# Streptavidin pull-down after BioID2 proximity labelling with TESMIN in cultured mouse testicular germ cells

TESMIN, a protein required for male fertility, was fused to the promiscuous biotin ligase BioID2 and expressed from a transgene in Tesmin knockout mice, where the fusion restores fertility. Testicular germ cells were isolated and incubated with biotin for 16 hours, so that the ligase tags proteins near TESMIN. Biotinylated proteins were then captured on streptavidin beads and compared with the same procedure on wild-type cells, which lack the ligase.

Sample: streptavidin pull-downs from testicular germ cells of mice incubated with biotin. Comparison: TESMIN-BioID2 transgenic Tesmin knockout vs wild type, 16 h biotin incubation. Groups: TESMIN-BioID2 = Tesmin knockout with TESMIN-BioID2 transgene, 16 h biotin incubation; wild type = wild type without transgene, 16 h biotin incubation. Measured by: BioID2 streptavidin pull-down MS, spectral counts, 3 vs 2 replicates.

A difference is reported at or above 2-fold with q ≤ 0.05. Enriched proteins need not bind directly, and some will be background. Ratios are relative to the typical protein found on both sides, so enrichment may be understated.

Of 260 proteins compared, 3 were enriched.

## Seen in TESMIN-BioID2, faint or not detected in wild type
- Mybl1 (Myb-related protein A): 3/3 replicates
- Lin9 (Protein lin-9 homolog): 3/3 replicates
- Tesmin (Tesmin): 3/3 replicates

Apart from the bait, MYBL1 and LIN9 stand out. Both belong to the MYBL1–MuvB transcription complex, which suggests TESMIN sits close to these two subunits. The bait itself was recovered very unevenly between replicates.